## Equus caballus CCNY, cyclin Y

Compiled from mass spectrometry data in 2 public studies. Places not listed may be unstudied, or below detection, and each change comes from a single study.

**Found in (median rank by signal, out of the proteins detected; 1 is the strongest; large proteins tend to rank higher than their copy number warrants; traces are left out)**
  left ventricle — rank 2300 of 4500 (1 study)
  right ventricle — rank 2800 of 4600 (1 study)
  superficial digital flexor tendon — rank 3000 of 4600 (1 study)